# Os02g0608500 Ankyrin-kinase in Oryza sativa [Q6K1X9]

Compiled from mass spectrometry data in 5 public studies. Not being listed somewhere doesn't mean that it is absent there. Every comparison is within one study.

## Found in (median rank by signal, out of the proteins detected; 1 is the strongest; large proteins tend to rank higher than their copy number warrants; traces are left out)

  leaf [#3800 of 7500 (3 studies, 3500 to 5200)]

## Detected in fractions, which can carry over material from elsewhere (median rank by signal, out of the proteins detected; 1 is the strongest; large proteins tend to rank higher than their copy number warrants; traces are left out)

  etiolated seedling, plasma membrane [#210 of 1500 (1 study)]
  shoot, extracellular vesicles [#1100 of 3900 (1 study)]